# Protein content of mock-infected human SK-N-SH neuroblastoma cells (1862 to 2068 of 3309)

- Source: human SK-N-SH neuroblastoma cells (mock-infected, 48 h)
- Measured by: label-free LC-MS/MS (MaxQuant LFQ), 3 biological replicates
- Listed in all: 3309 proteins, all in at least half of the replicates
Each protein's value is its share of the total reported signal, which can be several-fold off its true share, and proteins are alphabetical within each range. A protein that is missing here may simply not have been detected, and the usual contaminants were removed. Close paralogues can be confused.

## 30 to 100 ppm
{"Gene name": "AATF", "Accession": "Q9NY61", "Protein": "Protein AATF"}
{"Gene name": "ABCD3", "Accession": "P28288", "Protein": "ATP-binding cassette sub-family D member 3"}
{"Gene name": "ACSL4", "Accession": "O60488", "Protein": "Long-chain-fatty-acid--CoA ligase 4"}
{"Gene name": "ADI1", "Accession": "Q9BV57", "Protein": "Acireductone dioxygenase"}
{"Gene name": "APPL1", "Accession": "Q9UKG1", "Protein": "DCC-interacting protein 13-alpha"}
{"Gene name": "ARFGAP1", "Accession": "Q8N6T3", "Protein": "ADP-ribosylation factor GTPase-activating protein 1"}
{"Gene name": "ARHGAP18", "Accession": "Q8N392", "Protein": "Rho GTPase-activating protein 18"}
{"Gene name": "ARHGEF2", "Accession": "Q92974", "Protein": "Rho guanine nucleotide exchange factor 2"}
{"Gene name": "ARL6IP5", "Accession": "O75915", "Protein": "PRA1 family protein 3"}
{"Gene name": "ASH2L", "Accession": "Q9UBL3", "Protein": "Set1/Ash2 histone methyltransferase complex subunit ASH2"}
{"Gene name": "ASPSCR1", "Accession": "Q9BZE9", "Protein": "Tether containing UBX domain for GLUT4"}
{"Gene name": "ATOX1", "Accession": "O00244", "Protein": "Copper transport protein ATOX1"}
{"Gene name": "ATP5MK", "Accession": "Q96IX5", "Protein": "ATP synthase F(0) complex subunit k, mitochondrial"}
{"Gene name": "ATP6V0A1", "Accession": "Q93050", "Protein": "V-type proton ATPase 116 kDa subunit a 1"}
{"Gene name": "ATP6V1H", "Accession": "Q9UI12", "Protein": "V-type proton ATPase subunit H"}
{"Gene name": "BAX", "Accession": "Q07812", "Protein": "Apoptosis regulator BAX"}
{"Gene name": "BCKDHB", "Accession": "P21953", "Protein": "2-oxoisovalerate dehydrogenase subunit beta, mitochondrial"}
{"Gene name": "BID", "Accession": "P55957", "Protein": "BH3-interacting domain death agonist"}
{"Gene name": "BMS1", "Accession": "Q14692", "Protein": "Ribosome biogenesis protein BMS1 homolog"}
{"Gene name": "BZW2", "Accession": "Q9Y6E2", "Protein": "eIF5-mimic protein 1"}
{"Gene name": "CASP3", "Accession": "P42574", "Protein": "Caspase-3"}
{"Gene name": "CD2BP2", "Accession": "O95400", "Protein": "CD2 antigen cytoplasmic tail-binding protein 2"}
{"Gene name": "CDK5RAP3", "Accession": "Q96JB5", "Protein": "CDK5 regulatory subunit-associated protein 3"}
{"Gene name": "CNRIP1", "Accession": "Q96F85", "Protein": "CB1 cannabinoid receptor-interacting protein 1"}
{"Gene name": "CNTFR", "Accession": "P26992", "Protein": "Ciliary neurotrophic factor receptor subunit alpha"}
{"Gene name": "COA6", "Accession": "Q5JTJ3", "Protein": "Cytochrome c oxidase assembly factor 6 homolog"}
{"Gene name": "COQ9", "Accession": "O75208", "Protein": "Ubiquinone biosynthesis protein COQ9, mitochondrial"}
{"Gene name": "CPSF1", "Accession": "Q10570", "Protein": "Cleavage and polyadenylation specificity factor subunit 1"}
{"Gene name": "CRACD", "Accession": "Q6ZU35", "Protein": "Capping protein-inhibiting regulator of actin dynamics"}
{"Gene name": "CSTF3", "Accession": "Q12996", "Protein": "Cleavage stimulation factor subunit 3"}
{"Gene name": "CTSC", "Accession": "P53634", "Protein": "Dipeptidyl peptidase 1"}
{"Gene name": "CYB5R1", "Accession": "Q9UHQ9", "Protein": "NADH-cytochrome b5 reductase 1"}
{"Gene name": "CZIB", "Accession": "Q9NWV4", "Protein": "CXXC motif containing zinc binding protein"}
{"Gene name": "DBT", "Accession": "P11182", "Protein": "Lipoamide acyltransferase component of branched-chain alpha-keto acid dehydrogenase complex, mitochondrial"}
{"Gene name": "DCTPP1", "Accession": "Q9H773", "Protein": "dCTP pyrophosphatase 1"}
{"Gene name": "DDC", "Accession": "P20711", "Protein": "Aromatic-L-amino-acid decarboxylase"}
{"Gene name": "DDX56", "Accession": "Q9NY93", "Protein": "Probable ATP-dependent RNA helicase DDX56"}
{"Gene name": "DNAJC3", "Accession": "Q13217", "Protein": "DnaJ homolog subfamily C member 3"}
{"Gene name": "DNPH1", "Accession": "O43598", "Protein": "5-hydroxymethyl-dUMP N-hydrolase"}
{"Gene name": "DNTTIP2", "Accession": "Q5QJE6", "Protein": "Deoxynucleotidyltransferase terminal-interacting protein 2"}
{"Gene name": "DOCK7", "Accession": "Q96N67", "Protein": "Dedicator of cytokinesis protein 7"}
{"Gene name": "DPF2", "Accession": "Q92785", "Protein": "Zinc finger protein ubi-d4"}
{"Gene name": "EDC3", "Accession": "Q96F86", "Protein": "Enhancer of mRNA-decapping protein 3"}
{"Gene name": "EFHD2", "Accession": "Q96C19", "Protein": "EF-hand domain-containing protein D2"}
{"Gene name": "EGFR", "Accession": "P00533", "Protein": "Epidermal growth factor receptor"}
{"Gene name": "EMC2", "Accession": "Q15006", "Protein": "ER membrane protein complex subunit 2"}
{"Gene name": "ENO3", "Accession": "P13929", "Protein": "Beta-enolase"}
{"Gene name": "ENSA", "Accession": "O43768", "Protein": "Alpha-endosulfine"}
{"Gene name": "ERLEC1", "Accession": "Q96DZ1", "Protein": "Endoplasmic reticulum lectin 1"}
{"Gene name": "EXOSC3", "Accession": "Q9NQT5", "Protein": "Exosome complex component RRP40"}
{"Gene name": "FAM114A1", "Accession": "Q8IWE2", "Protein": "Protein NOXP20"}
{"Gene name": "FAM162A", "Accession": "Q96A26", "Protein": "Protein FAM162A"}
{"Gene name": "FTO", "Accession": "Q9C0B1", "Protein": "Alpha-ketoglutarate-dependent dioxygenase FTO"}
{"Gene name": "GADD45GIP1", "Accession": "Q8TAE8", "Protein": "Large ribosomal subunit protein mL64"}
{"Gene name": "GALE", "Accession": "Q14376", "Protein": "UDP-glucose 4-epimerase"}
{"Gene name": "GALK1", "Accession": "P51570", "Protein": "Galactokinase"}
{"Gene name": "GCSH", "Accession": "P23434", "Protein": "Glycine cleavage system H protein, mitochondrial"}
{"Gene name": "GFPT1", "Accession": "Q06210", "Protein": "Glutamine--fructose-6-phosphate aminotransferase [isomerizing] 1"}
{"Gene name": "GMFB", "Accession": "P60983", "Protein": "Glia maturation factor beta"}
{"Gene name": "GNG8", "Accession": "Q9UK08", "Protein": "Guanine nucleotide-binding protein G(I)/G(S)/G(O) subunit gamma-8"}
{"Gene name": "GNL1", "Accession": "P36915", "Protein": "Guanine nucleotide-binding protein-like 1"}
{"Gene name": "H2AC6/H2AC25/H2AC4", "Accession": "Q93077", "Protein": "Histone H2A type 1-C"}
{"Gene name": "HAGH", "Accession": "Q16775", "Protein": "Hydroxyacylglutathione hydrolase, mitochondrial"}
{"Gene name": "HARS2", "Accession": "P49590", "Protein": "Histidine--tRNA ligase, mitochondrial"}
{"Gene name": "HSD17B11", "Accession": "Q8NBQ5", "Protein": "Estradiol 17-beta-dehydrogenase 11"}
{"Gene name": "HSPA2", "Accession": "P54652", "Protein": "Heat shock-related 70 kDa protein 2"}
{"Gene name": "HTRA2", "Accession": "O43464", "Protein": "Serine protease HTRA2, mitochondrial"}
{"Gene name": "IDE", "Accession": "P14735", "Protein": "Insulin-degrading enzyme"}
{"Gene name": "IMPA1", "Accession": "P29218", "Protein": "Inositol monophosphatase 1"}
{"Gene name": "ITGA5", "Accession": "P08648", "Protein": "Integrin alpha-5"}
{"Gene name": "KANK2", "Accession": "Q63ZY3", "Protein": "KN motif and ankyrin repeat domain-containing protein 2"}
{"Gene name": "KPNA1", "Accession": "P52294", "Protein": "Importin subunit alpha-5"}
{"Gene name": "KRT18", "Accession": "P05783", "Protein": "Keratin, type I cytoskeletal 18"}
{"Gene name": "KYAT3", "Accession": "Q6YP21", "Protein": "Kynurenine--oxoglutarate transaminase 3"}
{"Gene name": "LARP7", "Accession": "Q4G0J3", "Protein": "La-related protein 7"}
{"Gene name": "LBR", "Accession": "Q14739", "Protein": "Delta(14)-sterol reductase LBR"}
{"Gene name": "LIMD2", "Accession": "Q9BT23", "Protein": "LIM domain-containing protein 2"}
{"Gene name": "LSM4", "Accession": "Q9Y4Z0", "Protein": "U6 snRNA-associated Sm-like protein LSm4"}
{"Gene name": "MAD1L1", "Accession": "Q9Y6D9", "Protein": "Mitotic spindle assembly checkpoint protein MAD1"}
{"Gene name": "MAP1LC3B/MAP1LC3B2", "Accession": "Q9GZQ8", "Protein": "Microtubule-associated protein 1 light chain 3 beta"}
{"Gene name": "MCRIP1", "Accession": "C9JLW8", "Protein": "Mapk-regulated corepressor-interacting protein 1"}
{"Gene name": "MGST3", "Accession": "O14880", "Protein": "Glutathione S-transferase 3, mitochondrial"}
{"Gene name": "MIX23", "Accession": "Q4VC31", "Protein": "Protein MIX23"}
{"Gene name": "MRPL10", "Accession": "Q7Z7H8", "Protein": "Large ribosomal subunit protein uL10m"}
{"Gene name": "MRPL14", "Accession": "Q6P1L8", "Protein": "Large ribosomal subunit protein uL14m"}
{"Gene name": "MRPL16", "Accession": "Q9NX20", "Protein": "Large ribosomal subunit protein uL16m"}
{"Gene name": "MRPL19", "Accession": "P49406", "Protein": "Large ribosomal subunit protein bL19m"}
{"Gene name": "MRPL2", "Accession": "Q5T653", "Protein": "Large ribosomal subunit protein uL2m"}
{"Gene name": "MRPL20", "Accession": "Q9BYC9", "Protein": "Large ribosomal subunit protein bL20m"}
{"Gene name": "MRPL23", "Accession": "Q16540", "Protein": "Large ribosomal subunit protein uL23m"}
{"Gene name": "MRPL27", "Accession": "Q9P0M9", "Protein": "Large ribosomal subunit protein bL27m"}
{"Gene name": "MRPL9", "Accession": "Q9BYD2", "Protein": "Large ribosomal subunit protein bL9m"}
{"Gene name": "MRPS26", "Accession": "Q9BYN8", "Protein": "Small ribosomal subunit protein mS26"}
{"Gene name": "MRPS28", "Accession": "Q9Y2Q9", "Protein": "Small ribosomal subunit protein bS1m"}
{"Gene name": "MRPS5", "Accession": "P82675", "Protein": "Small ribosomal subunit protein uS5m"}
{"Gene name": "MRPS6", "Accession": "P82932", "Protein": "Small ribosomal subunit protein bS6m"}
{"Gene name": "MT-ATP8", "Accession": "P03928", "Protein": "ATP synthase F(0) complex subunit 8"}
{"Gene name": "MTOR", "Accession": "P42345", "Protein": "Serine/threonine-protein kinase mTOR"}
{"Gene name": "NACAD", "Accession": "O15069", "Protein": "NAC-alpha domain-containing protein 1"}
{"Gene name": "NAE1", "Accession": "Q13564", "Protein": "NEDD8-activating enzyme E1 regulatory subunit"}
{"Gene name": "NAPG", "Accession": "Q99747", "Protein": "Gamma-soluble NSF attachment protein"}
{"Gene name": "NCSTN", "Accession": "Q92542", "Protein": "Nicastrin"}
{"Gene name": "NDUFB1", "Accession": "O75438", "Protein": "NADH dehydrogenase [ubiquinone] 1 beta subcomplex subunit 1"}
{"Gene name": "NECAP2", "Accession": "Q9NVZ3", "Protein": "Adaptin ear-binding coat-associated protein 2"}
{"Gene name": "NIF3L1", "Accession": "Q9GZT8", "Protein": "NIF3-like protein 1"}
{"Gene name": "NIFK", "Accession": "Q9BYG3", "Protein": "MKI67 FHA domain-interacting nucleolar phosphoprotein"}
{"Gene name": "NLN", "Accession": "Q9BYT8", "Protein": "Neurolysin, mitochondrial"}
{"Gene name": "NOC3L", "Accession": "Q8WTT2", "Protein": "Nucleolar complex protein 3 homolog"}
{"Gene name": "NOL6", "Accession": "Q9H6R4", "Protein": "Nucleolar protein 6"}
{"Gene name": "NOVA2", "Accession": "Q9UNW9", "Protein": "RNA-binding protein Nova-2"}
{"Gene name": "NRBP1", "Accession": "Q9UHY1", "Protein": "Nuclear receptor-binding protein"}
{"Gene name": "NRDC", "Accession": "O43847", "Protein": "Nardilysin"}
{"Gene name": "NUDCD1", "Accession": "Q96RS6", "Protein": "NudC domain-containing protein 1"}
{"Gene name": "NUP58", "Accession": "Q9BVL2", "Protein": "Nucleoporin p58/p45"}
{"Gene name": "OGFR", "Accession": "Q9NZT2", "Protein": "Opioid growth factor receptor"}
{"Gene name": "P3H4", "Accession": "Q92791", "Protein": "Endoplasmic reticulum protein SC65"}
{"Gene name": "PAAF1", "Accession": "Q9BRP4", "Protein": "Proteasomal ATPase-associated factor 1"}
{"Gene name": "PARN", "Accession": "O95453", "Protein": "Poly(A)-specific ribonuclease PARN"}
{"Gene name": "PCBD1", "Accession": "P61457", "Protein": "Pterin-4-alpha-carbinolamine dehydratase"}
{"Gene name": "PDHX", "Accession": "O00330", "Protein": "Pyruvate dehydrogenase protein X component, mitochondrial"}
{"Gene name": "PDP1", "Accession": "Q9P0J1", "Protein": "[Pyruvate dehydrogenase [acetyl-transferring]]-phosphatase 1, mitochondrial"}
{"Gene name": "PDXK", "Accession": "O00764", "Protein": "Pyridoxal kinase"}
{"Gene name": "PGM2", "Accession": "Q96G03", "Protein": "Phosphopentomutase"}
{"Gene name": "PHOX2A", "Accession": "O14813", "Protein": "Paired mesoderm homeobox protein 2A"}
{"Gene name": "PHYHIPL", "Accession": "Q96FC7", "Protein": "Phytanoyl-CoA hydroxylase-interacting protein-like"}
{"Gene name": "PIGN", "Accession": "O95427", "Protein": "GPI ethanolamine phosphate transferase 1"}
{"Gene name": "PIN1", "Accession": "Q13526", "Protein": "Peptidyl-prolyl cis-trans isomerase NIMA-interacting 1"}
{"Gene name": "POLR1G", "Accession": "O15446", "Protein": "DNA-directed RNA polymerase I subunit RPA34"}
{"Gene name": "POLR2E", "Accession": "P19388", "Protein": "DNA-directed RNA polymerases I, II, and III subunit RPABC1"}
{"Gene name": "PPHLN1", "Accession": "Q8NEY8", "Protein": "Periphilin-1"}
{"Gene name": "PPIC", "Accession": "P45877", "Protein": "Peptidyl-prolyl cis-trans isomerase C"}
{"Gene name": "PPIG", "Accession": "Q13427", "Protein": "Peptidyl-prolyl cis-trans isomerase G"}
{"Gene name": "PPP1CC", "Accession": "P36873", "Protein": "Serine/threonine-protein phosphatase PP1-gamma catalytic subunit"}
{"Gene name": "PPP6C", "Accession": "O00743", "Protein": "Serine/threonine-protein phosphatase 6 catalytic subunit"}
{"Gene name": "PRKACA", "Accession": "P17612", "Protein": "cAMP-dependent protein kinase catalytic subunit alpha"}
{"Gene name": "PRPF38A", "Accession": "Q8NAV1", "Protein": "Pre-mRNA-splicing factor 38A"}
{"Gene name": "PSMD10", "Accession": "O75832", "Protein": "26S proteasome non-ATPase regulatory subunit 10"}
{"Gene name": "PSMD9", "Accession": "O00233", "Protein": "26S proteasome non-ATPase regulatory subunit 9"}
{"Gene name": "PSPH", "Accession": "P78330", "Protein": "Phosphoserine phosphatase"}
{"Gene name": "PUM3", "Accession": "Q15397", "Protein": "Pumilio homolog 3"}
{"Gene name": "PUS7", "Accession": "Q96PZ0", "Protein": "Pseudouridylate synthase 7 homolog"}
{"Gene name": "PWP1", "Accession": "Q13610", "Protein": "Periodic tryptophan protein 1 homolog"}
{"Gene name": "PYM1", "Accession": "Q9BRP8", "Protein": "Partner of Y14 and mago"}
{"Gene name": "QKI", "Accession": "Q96PU8", "Protein": "KH domain-containing RNA-binding protein QKI"}
{"Gene name": "RAP2B", "Accession": "P61225", "Protein": "Ras-related protein Rap-2b"}
{"Gene name": "RDH11", "Accession": "Q8TC12", "Protein": "Retinol dehydrogenase 11"}
{"Gene name": "RELA", "Accession": "Q04206", "Protein": "Transcription factor p65"}
{"Gene name": "RFC4", "Accession": "P35249", "Protein": "Replication factor C subunit 4"}
{"Gene name": "RHOC", "Accession": "P08134", "Protein": "Rho-related GTP-binding protein RhoC"}
{"Gene name": "RNF213", "Accession": "Q63HN8", "Protein": "E3 ubiquitin-protein ligase RNF213"}
{"Gene name": "RPF2", "Accession": "Q9H7B2", "Protein": "Ribosome production factor 2 homolog"}
{"Gene name": "RRAS", "Accession": "P10301", "Protein": "Ras-related protein R-Ras"}
{"Gene name": "RTF1", "Accession": "Q92541", "Protein": "RNA polymerase-associated protein RTF1 homolog"}
{"Gene name": "RUFY3", "Accession": "Q7L099", "Protein": "Protein RUFY3"}
{"Gene name": "SAFB2", "Accession": "Q14151", "Protein": "Scaffold attachment factor B2"}
{"Gene name": "SAMHD1", "Accession": "Q9Y3Z3", "Protein": "Deoxynucleoside triphosphate triphosphohydrolase SAMHD1"}
{"Gene name": "SARM1", "Accession": "Q6SZW1", "Protein": "NAD(+) hydrolase SARM1"}
{"Gene name": "SCAMP1", "Accession": "O15126", "Protein": "Secretory carrier-associated membrane protein 1"}
{"Gene name": "SDCBP", "Accession": "O00560", "Protein": "Syntenin-1"}
{"Gene name": "SDF2L1", "Accession": "Q9HCN8", "Protein": "Stromal cell-derived factor 2-like protein 1"}
{"Gene name": "SEC16A", "Accession": "O15027", "Protein": "Protein transport protein Sec16A"}
{"Gene name": "SEC24D", "Accession": "O94855", "Protein": "Protein transport protein Sec24D"}
{"Gene name": "SEC61A1/SEC61A2", "Accession": "P61619", "Protein": "Protein transport protein Sec61 subunit alpha isoform 1"}
{"Gene name": "SEC62", "Accession": "Q99442", "Protein": "Translocation protein SEC62"}
{"Gene name": "SHC1", "Accession": "P29353", "Protein": "SHC-transforming protein 1"}
{"Gene name": "SLC16A1", "Accession": "P53985", "Protein": "Monocarboxylate transporter 1"}
{"Gene name": "SLC16A3", "Accession": "O15427", "Protein": "Monocarboxylate transporter 4"}
{"Gene name": "SLC25A4", "Accession": "P12235", "Protein": "ADP/ATP translocase 1"}
{"Gene name": "SLIT2", "Accession": "O94813", "Protein": "Slit homolog 2 protein"}
{"Gene name": "SMNDC1", "Accession": "O75940", "Protein": "Survival of motor neuron-related-splicing factor 30"}
{"Gene name": "SNRPE", "Accession": "P62304", "Protein": "Small nuclear ribonucleoprotein E"}
{"Gene name": "SNX12", "Accession": "Q9UMY4", "Protein": "Sorting nexin-12"}
{"Gene name": "SOAT1", "Accession": "P35610", "Protein": "Sterol O-acyltransferase 1"}
{"Gene name": "SRP54", "Accession": "P61011", "Protein": "Signal recognition particle subunit SRP54"}
{"Gene name": "SRPK2", "Accession": "P78362", "Protein": "SRSF protein kinase 2"}
{"Gene name": "STAM2", "Accession": "O75886", "Protein": "Signal transducing adapter molecule 2"}
{"Gene name": "STRBP", "Accession": "Q96SI9", "Protein": "Spermatid perinuclear RNA-binding protein"}
{"Gene name": "STRN", "Accession": "O43815", "Protein": "Striatin"}
{"Gene name": "STX12", "Accession": "Q86Y82", "Protein": "Syntaxin-12"}
{"Gene name": "SYMPK", "Accession": "Q92797", "Protein": "Symplekin"}
{"Gene name": "SYNPO", "Accession": "Q8N3V7", "Protein": "Synaptopodin"}
{"Gene name": "TBCE", "Accession": "Q15813", "Protein": "Tubulin-specific chaperone E"}
{"Gene name": "TFCP2", "Accession": "Q12800", "Protein": "Alpha-globin transcription factor CP2"}
{"Gene name": "TGOLN2", "Accession": "O43493", "Protein": "Trans-Golgi network integral membrane protein 2"}
{"Gene name": "THOC3", "Accession": "Q96J01", "Protein": "THO complex subunit 3"}
{"Gene name": "THYN1", "Accession": "Q9P016", "Protein": "Thymocyte nuclear protein 1"}
{"Gene name": "TIMM10", "Accession": "P62072", "Protein": "Mitochondrial import inner membrane translocase subunit Tim10"}
{"Gene name": "TMOD1", "Accession": "P28289", "Protein": "Tropomodulin-1"}
{"Gene name": "TNKS1BP1", "Accession": "Q9C0C2", "Protein": "182 kDa tankyrase-1-binding protein"}
{"Gene name": "TNS1", "Accession": "Q9HBL0", "Protein": "Tensin-1"}
{"Gene name": "TRIO", "Accession": "O75962", "Protein": "Triple functional domain protein"}
{"Gene name": "TRIR", "Accession": "Q9BQ61", "Protein": "Telomerase RNA component interacting RNase"}
{"Gene name": "TST", "Accession": "Q16762", "Protein": "Thiosulfate sulfurtransferase"}
{"Gene name": "TTN", "Accession": "Q8WZ42", "Protein": "Titin"}
{"Gene name": "U2SURP", "Accession": "O15042", "Protein": "U2 snRNP-associated SURP motif-containing protein"}
{"Gene name": "UBE2Z", "Accession": "Q9H832", "Protein": "Ubiquitin-conjugating enzyme E2 Z"}
{"Gene name": "UBFD1", "Accession": "O14562", "Protein": "Ubiquitin domain-containing protein UBFD1"}
{"Gene name": "UFM1", "Accession": "P61960", "Protein": "Ubiquitin-fold modifier 1"}
{"Gene name": "USP10", "Accession": "Q14694", "Protein": "Ubiquitin carboxyl-terminal hydrolase 10"}
{"Gene name": "USP9X", "Accession": "Q93008", "Protein": "Ubiquitin carboxyl-terminal hydrolase 9X"}
{"Gene name": "UTP18", "Accession": "Q9Y5J1", "Protein": "U3 small nucleolar RNA-associated protein 18 homolog"}
{"Gene name": "WASHC2A/WASHC2C", "Accession": "Q641Q2", "Protein": "WASH complex subunit 2A"}
{"Gene name": "WASL", "Accession": "O00401", "Protein": "Actin nucleation-promoting factor WASL"}
{"Gene name": "XPO5", "Accession": "Q9HAV4", "Protein": "Exportin-5"}
{"Gene name": "ZC3HC1", "Accession": "Q86WB0", "Protein": "Zinc finger C3HC-type protein 1"}
{"Gene name": "ZFR", "Accession": "Q96KR1", "Protein": "Zinc finger RNA-binding protein"}
{"Gene name": "ZPR1", "Accession": "O75312", "Protein": "Zinc finger protein ZPR1"}